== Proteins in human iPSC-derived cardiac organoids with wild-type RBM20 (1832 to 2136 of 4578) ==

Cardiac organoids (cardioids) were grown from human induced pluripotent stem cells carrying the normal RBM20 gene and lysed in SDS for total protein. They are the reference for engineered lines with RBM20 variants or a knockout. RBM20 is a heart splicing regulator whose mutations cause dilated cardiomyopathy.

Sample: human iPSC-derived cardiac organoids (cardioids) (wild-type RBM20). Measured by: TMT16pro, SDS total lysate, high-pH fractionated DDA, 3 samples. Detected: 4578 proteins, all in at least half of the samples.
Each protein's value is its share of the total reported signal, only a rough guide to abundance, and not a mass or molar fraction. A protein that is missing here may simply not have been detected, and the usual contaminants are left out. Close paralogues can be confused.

Gene name	Accession	Share (ppm)
DNAJB4	Q9UDY4	82
ACP2	P11117	82
RAB5C	P51148	81
POLR2H	P52434	81
EIF3M	Q7L2H7	81
MAT2A	P31153	81
CHMP3	Q9Y3E7	81
PDS5A	Q29RF7	81
COG6	Q9Y2V7	81
SUCLG2	Q96I99	81
MAN1A1	P33908	81
RPS4Y1	P22090	81
ATL3	Q6DD88	81
AHCYL1	O43865	81
ZMAT2	Q96NC0	81
ARMCX2	Q7L311	81
CIAPIN1	Q6FI81	81
HNRNPH2	P55795	81
USP10	Q14694	81
CADM1	Q9BY67	80
RBM34	P42696	80
FNDC3B	Q53EP0	80
PSMB4	P28070	80
CHPF2	Q9P2E5	80
SCAMP2	O15127	80
PPP2R5A	Q15172	80
WARS2	Q9UGM6	80
LYAR	Q9NX58	80
BRD4	O60885	80
RNF20	Q5VTR2	79
GNAQ	P50148	79
ALDH4A1	P30038	79
ATP6AP2	O75787	79
PEX11B	O96011	79
PLCL2	Q9UPR0	79
CHAMP1	Q96JM3	79
TNXB	P22105	79
SUB1	P53999	79
MRPS27	Q92552	79
DNAJB6	O75190	79
SGCD	Q92629	79
IDUA	P35475	79
G6PD	P11413	79
SORD	Q00796	79
RRAS	P10301	79
TIPRL	O75663	79
EHMT1	Q9H9B1	78
ATP13A1	Q9HD20	78
GPC4	O75487	78
NRP2	O60462	78
ARFGAP2	Q8N6H7	78
PODN	Q7Z5L7	78
PPP2CB	P62714	78
WDR43	Q15061	78
PITPNA	Q00169	78
RTF1	Q92541	78
SCAMP1	O15126	78
PLA2G4A	P47712	78
SRP9	P49458	78
SH3GL1	Q99961	78
MYL4	P12829	78
RDH11	Q8TC12	78
PLPP3	O14495	78
CHDH	Q8NE62	78
LCLAT1	Q6UWP7	78
ENTPD1	P49961	78
CDH17	Q12864	78
PTTG1IP	P53801	78
HSD17B11	Q8NBQ5	78
PFN2	P35080	78
GUSB	P08236	77
RBM39	Q14498	77
TPP1	O14773	77
SEH1L	Q96EE3	77
ATP2C1	P98194	77
POLR2E	P19388	77
NEK9	Q8TD19	77
TMEM141	Q96I45	77
SEPTIN8	Q92599	77
BUB3	O43684	77
STARD3NL	O95772	77
DHX16	O60231	77
ASAH1	Q13510	77
SNRPD3	P62318	77
VPS45	Q9NRW7	77
CTSB	P07858	77
NDUFA6	P56556	76
MAD2L1	Q13257	76
IST1	P53990	76
CLIP2	Q9UDT6	76
FZD1	Q9UP38	76
ASH2L	Q9UBL3	76
UBE2Z	Q9H832	76
SH3GLB1	Q9Y371	76
TMOD1	P28289	76
PTGES3	Q15185	76
DNAJC1	Q96KC8	76
PCSK6	P29122	75
NCBP1	Q09161	75
ABHD10	Q9NUJ1	75
ABCF3	Q9NUQ8	75
PMPCB	O75439	75
COG4	Q9H9E3	75
DNAJA1	P31689	75
ABHD12	Q8N2K0	75
CDK1	P06493	75
RAE1	P78406	75
SLC12A7	Q9Y666	75
CYP27A1	Q02318	75
HSPA13	P48723	75
TRIO	O75962	75
AARS2	Q5JTZ9	75
RPL22L1	Q6P5R6	74
HSD17B12	Q53GQ0	74
CYBRD1	Q53TN4	74
ARID2	Q68CP9	74
MBOAT7	Q96N66	74
VKORC1	Q9BQB6	74
FKBP5	Q13451	74
H2AC4	P04908	74
AK1	P00568	74
CAMK2G	Q13555	74
IGF1R	P08069	74
POTEJ	P0CG39	74
CETN2	P41208	74
MCUR1	Q96AQ8	74
RBX1	P62877	74
QSOX2	Q6ZRP7	74
NCBP3	Q53F19	74
ITGA7	Q13683	74
ANXA13	P27216	74
ATXN10	Q9UBB4	74
GEMIN5	Q8TEQ6	74
GNA13	Q14344	74
EIF2B5	Q13144	73
RBBP4	Q09028	73
PACS1	Q6VY07	73
UBE4B	O95155	73
PPM1A	P35813	73
GOLGA4	Q13439	73
TXNL1	O43396	73
KIF13A	Q9H1H9	73
CTR9	Q6PD62	73
APOOL	Q6UXV4	73
TNS3	Q68CZ2	73
STIM1	Q13586	73
FAT1	Q14517	73
VBP1	P61758	72
PTPN1	P18031	72
ITGB2	P05107	72
DDX52	Q9Y2R4	72
DPP10	Q8N608	72
SSR1	P43307	72
IGSF3	O75054	72
CSNK1A1	P48729	72
NOL11	Q9H8H0	72
TES	Q9UGI8	72
TRAPPC8	Q9Y2L5	72
ADSL	P30566	72
GTF3C4	Q9UKN8	72
UBE2M	P61081	72
OSBPL8	Q9BZF1	71
SF3A2	Q15428	71
MCM7	P33993	71
LTA4H	P09960	71
KPNA6	O60684	71
VTI1B	Q9UEU0	71
EIF2B1	Q14232	71
VPS16	Q9H269	71
CBX1	P83916	71
ARFGEF2	Q9Y6D5	71
MRPL22	Q9NWU5	71
KIF2A	O00139	71
PGRMC2	O15173	71
TEAD3	Q99594	71
ATP6V0A2	Q9Y487	71
PALLD	Q8WX93	71
ZC3HAV1L	Q96H79	71
ERGIC2	Q96RQ1	71
PSMA2	P25787	71
LUC7L3	O95232	70
EXOC6B	Q9Y2D4	70
OGT	O15294	70
ABCF2	Q9UG63	70
NIPSNAP3A	Q9UFN0	70
UTP20	O75691	70
ABCB10	Q9NRK6	70
CPZ	Q66K79	70
PLXNA1	Q9UIW2	70
PYCR2	Q96C36	70
TIMM17B	O60830	70
SUGT1	Q9Y2Z0	70
MTX1	Q13505	70
CRISPLD2	Q9H0B8	70
RIC8A	Q9NPQ8	70
IGFBP5	P24593	70
OCIAD1	Q9NX40	70
DDX47	Q9H0S4	70
EXOSC9	Q06265	70
KPNA3	O00505	70
INPPL1	O15357	70
RPS27L	Q71UM5	70
DCTN5	Q9BTE1	69
AHSA1	O95433	69
SPEG	Q15772	69
GFM2	Q969S9	69
TNFAIP8	O95379	69
PCK2	Q16822	69
PTGR1	Q14914	69
CACNA2D2	Q9NY47	69
NUCB1	Q02818	69
NEK7	Q8TDX7	69
MINPP1	Q9UNW1	69
XPNPEP1	Q9NQW7	69
DPP7	Q9UHL4	69
HBS1L	Q9Y450	69
CXADR	P78310	69
DGLUCY	Q7Z3D6	69
INTS1	Q8N201	69
NFIC	P08651	68
RBP1	P09455	68
PVR	P15151	68
UTP11	Q9Y3A2	68
GALK1	P51570	68
MRPL30	Q8TCC3	68
SORT1	Q99523	68
GDE1	Q9NZC3	68
CARM1	Q86X55	68
RPA2	P15927	68
KHSRP	Q92945	68
LAS1L	Q9Y4W2	68
PPP1R10	Q96QC0	68
AUP1	Q9Y679	68
LTBP4	Q8N2S1	68
BASP1	P80723	68
FKBP11	Q9NYL4	68
MRPL24	Q96A35	67
SC5D	O75845	67
ADPGK	Q9BRR6	67
HDAC1	Q13547	67
MAGOH	P61326	67
IDH3A	P50213	67
DNPEP	Q9ULA0	67
ACSL5	Q9ULC5	67
SYNGR2	O43760	67
MBLAC2	Q68D91	67
TMEM106B	Q9NUM4	67
NAGLU	P54802	67
HECTD1	Q9ULT8	67
PGM2	Q96G03	67
DICER1	Q9UPY3	66
NXF1	Q9UBU9	66
TCEA1	P23193	66
HRC	P23327	66
DPY19L3	Q6ZPD9	66
BIN1	O00499	66
PHF6	Q8IWS0	66
CKMT2	P17540	66
COG7	P83436	66
ACSL1	P33121	66
PHF20L1	A8MW92	66
HEPH	Q9BQS7	66
RAB13	P51153	66
EIF5	P55010	66
ZMYND11	Q15326	66
DNAJC9	Q8WXX5	66
TMEM70	Q9BUB7	66
EIF2A	Q9BY44	66
EXOC2	Q96KP1	66
BDH2	Q9BUT1	65
PUM1	Q14671	65
CSNK1E	P49674	65
GDAP1	Q8TB36	65
NAE1	Q13564	65
DNTTIP2	Q5QJE6	65
TFG	Q92734	65
MYDGF	Q969H8	65
TRAM1	Q15629	65
GPX4	P36969	65
ELMO2	Q96JJ3	65
CERS6	Q6ZMG9	65
MAN2A2	P49641	65
DHX29	Q7Z478	65
YWHAB	P31946	65
FKRP	Q9H9S5	65
RHOT2	Q8IXI1	65
ADGRA2	Q96PE1	65
MRPL44	Q9H9J2	64
SLC12A2	P55011	64
GAA	P10253	64
GMPS	P49915	64
BIRC6	Q9NR09	64
NUP85	Q9BW27	64
CBX8	Q9HC52	64
TFPI	P10646	64
HOOK3	Q86VS8	64
TMEM11	P17152	64
CARS2	Q9HA77	64
DHRS7B	Q6IAN0	64
SMPD4	Q9NXE4	64
RPS27	P42677	63
RPL7L1	Q6DKI1	63
EIF3F	O00303	63
CYB5B	O43169	63
CERT1	Q9Y5P4	63